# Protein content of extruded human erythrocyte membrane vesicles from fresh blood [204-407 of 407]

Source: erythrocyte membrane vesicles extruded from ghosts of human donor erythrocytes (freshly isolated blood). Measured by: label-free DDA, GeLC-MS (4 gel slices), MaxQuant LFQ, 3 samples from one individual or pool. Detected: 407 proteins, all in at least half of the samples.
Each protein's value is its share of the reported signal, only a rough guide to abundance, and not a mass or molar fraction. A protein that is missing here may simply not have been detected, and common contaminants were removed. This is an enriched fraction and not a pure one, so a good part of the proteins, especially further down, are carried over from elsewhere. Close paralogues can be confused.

Rank,Symbol,Accession,Amount (ppm),Detected in,Annotated in
204,PSMD6,Q15008,87,3/3,
205,UGGT1,Q9NYU2,87,3/3,endoplasmic reticulum
206,COPS7B,Q9H9Q2,86,3/3,cytoplasm and nucleus
207,GSS,P48637,85,3/3,
208,FGB,P02675,84,3/3,secreted
209,CCT5,P48643,82,3/3,cytoplasm and cytoskeleton
210,CCT3,P49368,82,3/3,cytoplasm
211,VAMP3/VAMP2,Q15836,82,3/3,early endosome membrane and recycling endosome membrane
212,GNAQ,P50148,82,2/3,cell membrane and Golgi
213,ACTN4/ACTN1,O43707,81,3/3,nucleus and cytoplasm
214,PFKL,P17858,81,3/3,cytoplasm
215,F11R,Q9Y624,81,3/3,cell junction and tight junction
216,PRPS1/PRPS2/PRPS1L1,P60891,80,3/3,
217,GOT1,P17174,80,3/3,cytoplasm
218,NCEH1,Q6PIU2,79,3/3,cell membrane and microsome
219,GANAB,Q14697,78,3/3,endoplasmic reticulum and Golgi
220,USP14,P54578,77,3/3,cytoplasm and cell membrane
221,RNF123,Q5XPI4,77,3/3,cytoplasm
222,DDI2,Q5TDH0,75,3/3,cytoplasm and cytosol
223,CAND1,Q86VP6,72,3/3,cytoplasm and nucleus
224,UGP2,Q16851,71,3/3,cytoplasm
225,APOH,P02749,71,3/3,secreted
226,TSN,Q15631,69,3/3,cytoplasm and nucleus
227,YWHAG,P61981,69,3/3,cytoplasm and cytosol
228,RUVBL1,Q9Y265,69,3/3,nucleus and nucleoplasm
229,DDB1,Q16531,68,3/3,cytoplasm and nucleus
230,FN3K,Q9H479,68,3/3,
231,MYL6/MYL6B,P60660,68,3/3,
232,TXNL1,O43396,67,3/3,cytoplasm and nucleus
233,PPP6C,O00743,67,2/3,mitochondrion and cytoplasm
234,PKLR,P30613,66,3/3,
235,UROD,P06132,66,3/3,cytoplasm and cytosol
236,CAPZB,P47756,65,3/3,cytoplasm and cytoskeleton
237,YWHAB,P31946,64,3/3,cytoplasm and melanosome
238,GNAI3,P08754,63,3/3,cytoplasm and cell membrane
239,IGHM,P01871,63,3/3,secreted and cell membrane
240,IDE,P14735,63,3/3,cytoplasm and cytosol
241,COPS5,Q92905,63,2/3,cytoplasm and cytosol
242,HP/HPR,P00738,61,3/3,secreted
243,AP2A1,O95782,61,3/3,cell membrane and membrane
244,XPO7,Q9UIA9,61,3/3,cytoplasm and nucleus
245,PDIA6,Q15084,60,3/3,endoplasmic reticulum and cell membrane
246,TARS1,P26639,60,3/3,cytoplasm
247,TCP1,P17987,60,3/3,cytoplasm and cytosol
248,RAB8A/RAB13,P61006,60,3/3,cell membrane and Golgi
249,PRDX3,P30048,59,3/3,mitochondrion and cytoplasm
250,SH3BGRL3,Q9H299,59,3/3,cytoplasm and cytosol
251,PRKACA/PRKACB,P17612,59,3/3,cytoplasm and cell membrane
252,LANCL1,O43813,59,3/3,cytoplasm and cell membrane
253,XK,P51811,58,3/3,endoplasmic reticulum
254,NRAS,P01111,57,2/3,cell membrane and Golgi
255,HSPA1B/HSPA1A,P0DMV9,56,3/3,cytoplasm and cytoskeleton
256,PSMC4,P43686,55,3/3,cytoplasm and nucleus
257,CR1,P17927,55,3/3,membrane
258,PSMD7,P51665,54,3/3,
259,STIP1,P31948,54,3/3,cytoplasm and nucleus
260,SGTA,O43765,54,2/3,cytoplasm and nucleus
261,FH,P07954,53,3/3,mitochondrion and cytoplasm
262,IGHV3-7/IGHV3-48/IGHV3-11/…,P01780,52,3/3,secreted and cell membrane
263,SNCA,P37840,52,3/3,cytoplasm and membrane
264,PSMC2,P35998,52,2/3,cytoplasm
265,ATIC,P31939,52,3/3,cytoplasm and cytosol
266,CAPN1,P07384,51,3/3,cytoplasm and cell membrane
267,GPX4,P36969,51,3/3,mitochondrion and cytoplasm
268,SLC40A1,Q9NP59,51,3/3,cell membrane and basolateral cell membrane
269,PSMC3,P17980,51,3/3,cytoplasm and nucleus
270,FLNA,P21333,51,3/3,cytoplasm and cell cortex
271,PSMD12,O00232,51,3/3,
272,SEMA7A,O75326,51,3/3,cell membrane
273,TMEM222,Q9H0R3,50,3/3,membrane and cell projection
274,SKP1,P63208,50,3/3,
275,TXNDC5,Q8NBS9,49,3/3,endoplasmic reticulum
276,S100A6,P06703,49,3/3,nucleus and cytoplasm
277,PSMD1,Q99460,49,3/3,
278,WDR77,Q9BQA1,48,2/3,nucleus and cytoplasm
279,TGM2,P21980,47,3/3,cytoplasm and cytosol
280,NAPRT,Q6XQN6,47,3/3,cytoplasm and cytosol
281,MAPRE1,Q15691,47,3/3,cytoplasm and cytoskeleton
282,PGK1,P00558,47,3/3,cytoplasm and cytosol
283,AP2B1/AP1B1,P63010,46,3/3,cell membrane and membrane
284,MYL4,P12829,46,3/3,
285,COPS6,Q7L5N1,46,3/3,nucleus and cytoplasm
286,ARF6,P62330,46,3/3,cytoplasm and cytosol
287,ART4,Q93070,46,3/3,cell membrane
288,NSF,P46459,45,3/3,cytoplasm
289,UBE2O,Q9C0C9,45,3/3,cytoplasm and nucleus
290,TMED9,Q9BVK6,45,2/3,endoplasmic reticulum and Golgi
291,RUVBL2,Q9Y230,45,3/3,nucleus and nucleoplasm
292,GPS1,Q13098,45,3/3,cytoplasm and nucleus
293,HPRT1,P00492,44,3/3,cytoplasm
294,PRKAR1A,P10644,44,3/3,cell membrane
295,PRDX4,Q13162,44,3/3,cytoplasm and endoplasmic reticulum
296,FBXO7,Q9Y3I1,44,3/3,cytoplasm and nucleus
297,ESYT2,A0FGR8,43,3/3,cell membrane and endoplasmic reticulum
298,SERPINB1,P30740,43,3/3,secreted and cytoplasm
299,ATP6V1G1/ATP6V1G2,O75348,43,3/3,apical cell membrane
300,PDIA4,P13667,42,3/3,endoplasmic reticulum and melanosome
301,RAB21,Q9UL25,42,3/3,endoplasmic reticulum and Golgi
302,NSFL1C,Q9UNZ2,42,3/3,nucleus and Golgi
303,IGLV1-47/IGLV1-44,P01700,42,2/3,secreted and cell membrane
304,TMED10,P49755,41,3/3,endoplasmic reticulum and Golgi
305,ATP6V1A,P38606,41,3/3,cytoplasm and cytosol
306,SACM1L,Q9NTJ5,41,3/3,endoplasmic reticulum and Golgi
307,COPS7A,Q9UBW8,39,3/3,cytoplasm and nucleus
308,GMPR,P36959,39,3/3,
309,RHOA/RHOC,P61586,39,3/3,cell membrane and cytoplasm
310,TMX1,Q9H3N1,38,3/3,endoplasmic reticulum and mitochondrion
311,GNAI2,P04899,38,3/3,cytoplasm and cytoskeleton
312,IST1,P53990,37,2/3,cytoplasmic vesicle and cytoplasm
313,STX7,O15400,37,3/3,early endosome membrane
314,SFN,P31947,36,2/3,cytoplasm and nucleus
315,SH3GLB2,Q9NR46,34,2/3,cytoplasm
316,GCLC,P48506,33,3/3,
317,CARM1,Q86X55,33,3/3,nucleus and cytoplasm
318,GSR,P00390,33,2/3,mitochondrion and cytoplasm
319,TKT,P29401,32,2/3,
320,LDHA,P00338,32,3/3,cytoplasm
321,PGD,P52209,32,3/3,cytoplasm
322,GPX1,P07203,32,3/3,cytoplasm and mitochondrion
323,ITGAM,P11215,31,3/3,cell membrane and membrane raft
324,CD2AP,Q9Y5K6,31,2/3,cytoplasm and cytoskeleton
325,GNA13,Q14344,31,2/3,cell membrane and melanosome
326,SLC2A3/SLC2A14,P11169,31,3/3,cell membrane and perikaryon
327,STX4,Q12846,31,3/3,cell membrane and cell projection
328,NAPA,P54920,29,3/3,cell membrane
329,LMAN2,Q12907,29,2/3,endoplasmic reticulum and Golgi
330,PRPSAP1,Q14558,29,3/3,
331,COPS2,P61201,29,3/3,cytoplasm and nucleus
332,GAPVD1,Q14C86,29,3/3,membrane and endosome
333,COPS3,Q9UNS2,29,2/3,cytoplasm and nucleus
334,ATP5F1B,P06576,29,2/3,mitochondrion
335,RNH1,P13489,28,3/3,cytoplasm and nucleus
336,ADD3,Q9UEY8,28,2/3,cytoplasm and cytoskeleton
337,MBLAC2,Q68D91,27,3/3,endoplasmic reticulum and cell membrane
338,PA2G4,Q9UQ80,27,2/3,cytoplasm and nucleus
339,PRMT5,O14744,26,2/3,cytoplasm and nucleus
340,SOD1,P00441,26,3/3,cytoplasm and nucleus
341,RAP1B/RAP1BL,P61224,26,2/3,cell membrane and cytoplasm
342,ABCG2,Q9UNQ0,26,2/3,cell membrane and apical cell membrane
343,CUL1,Q13616,25,3/3,
344,TXN,P10599,25,3/3,nucleus and cytoplasm
345,TEP1,Q99973,25,2/3,nucleus and chromosome
346,CAPNS1,P04632,24,3/3,cytoplasm and cell membrane
347,PSMC1,P62191,24,3/3,cytoplasm and nucleus
348,HSPB1,P04792,24,3/3,cytoplasm and nucleus
349,PIEZO1,Q92508,23,2/3,endoplasmic reticulum and cell membrane
350,PPP5C,P53041,23,3/3,nucleus and cytoplasm
351,EPHX1,P07099,22,2/3,microsome membrane and endoplasmic reticulum
352,PSMB7,Q99436,22,2/3,cytoplasm and nucleus
353,PALS2,Q9NZW5,22,3/3,membrane
354,PSMD9,O00233,22,2/3,
355,TF,P02787,22,3/3,secreted
356,MAT2A,P31153,21,2/3,
357,USP9X,Q93008,21,2/3,cytoplasm and cytosol
358,GSN,P06396,21,2/3,cytoplasm and cytoskeleton
359,C1QC,P02747,20,3/3,secreted and cell surface
360,EEF1A1/EEF1A1P5/EEF1A2,P68104,20,3/3,cytoplasm and nucleus
361,PRKCSH,P14314,19,2/3,endoplasmic reticulum
362,RAB11B/RAB11A,Q15907,18,2/3,recycling endosome membrane and cytoplasmic vesicle
363,ATP6V0D1,P61421,18,2/3,membrane and lysosome
364,RAB2B/RAB2A,Q8WUD1,17,2/3,cell membrane and endoplasmic reticulum
365,FGG,P02679,17,2/3,secreted
366,IGHV3-53/IGHV3-66/IGHV3-30-3/…,P01767,17,2/3,secreted and cell membrane
367,NCSTN,Q92542,16,2/3,membrane and cytoplasmic vesicle membrane
368,RANBP1,P43487,16,2/3,
369,PSMD5,Q16401,16,3/3,
370,TPI1,P60174,16,3/3,cytoplasm
371,SELENBP1,Q13228,16,3/3,nucleus and cytoplasm
372,DCTN2,Q13561,15,2/3,cytoplasm and cytoskeleton
373,KPNB1,Q14974,15,3/3,cytoplasm and nucleus
374,LCP1,P13796,15,2/3,cytoplasm and cytoskeleton
375,DDT/DDTL,P30046,14,2/3,cytoplasm
376,CLTA,P09496,14,2/3,cytoplasmic vesicle membrane and membrane
377,CAPN5,O15484,14,2/3,
378,SRI,P30626,14,3/3,cytoplasm and sarcoplasmic reticulum membrane
379,C1QB,P02746,14,2/3,secreted and cell surface
380,IGLL5/IGLC1,B9A064,13,2/3,secreted
381,ANP32A,P39687,13,2/3,nucleus and cytoplasm
382,PPP2R1A,P30153,13,3/3,cytoplasm and nucleus
383,ARHGDIA,P52565,12,2/3,cytoplasm
384,PGAM1,P18669,12,3/3,
385,EEF2,P13639,11,2/3,cytoplasm and nucleus
386,SERPINA1,P01009,11,3/3,secreted and endoplasmic reticulum
387,VAPB,O95292,10,3/3,endoplasmic reticulum
388,GDI2,P50395,10,3/3,cytoplasm and membrane
389,FGA,P02671,9.8,3/3,secreted
390,GNG5/GNG5B,P63218,9.5,2/3,cell membrane
391,MDH1,P40925,9.3,3/3,cytoplasm and cytosol
392,ACP1,P24666,8.6,2/3,cytoplasm
393,ENO2,P09104,8.2,2/3,cytoplasm and cell membrane
394,S100A4,P26447,8,3/3,secreted and nucleus
395,CAST,P20810,7.7,3/3,
396,STXBP3,O00186,7.2,3/3,cytoplasm and cytosol
397,HBZ,P02008,6.8,2/3,
398,BLVRA,P53004,6,2/3,cytoplasm and cytosol
399,SHMT1,P34896,5.6,3/3,cytoplasm
400,UBE2V1,Q13404,5.5,2/3,nucleus
401,UBAC1,Q9BSL1,5.3,2/3,cytoplasm
402,CCS,O14618,4.6,3/3,cytoplasm
403,RAN,P62826,4.4,3/3,nucleus and cytoplasm
404,PARK7,Q99497,3.9,3/3,cell membrane and cytoplasm
405,HBQ1,P09105,3.8,2/3,
406,NME2/NME2P1,P22392,3.7,2/3,cytoplasm and cell projection
407,ENO1,P06733,1.7,3/3,cytoplasm and cell membrane